Title: Taf5l1 (TATA-box binding protein associated factor 5 like 1) in Rattus norvegicus

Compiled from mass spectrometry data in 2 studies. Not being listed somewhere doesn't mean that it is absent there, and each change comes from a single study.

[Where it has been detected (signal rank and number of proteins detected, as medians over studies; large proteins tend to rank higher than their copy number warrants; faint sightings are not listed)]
cultured neuronal cells — rank 1700 of 6300 (1 study)
INS-1E cells — rank 6300 of 10000 (1 study)

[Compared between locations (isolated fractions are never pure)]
membrane fraction vs total lysate [Rattus norvegicus INS-1E cells]: 2× higher (n=3)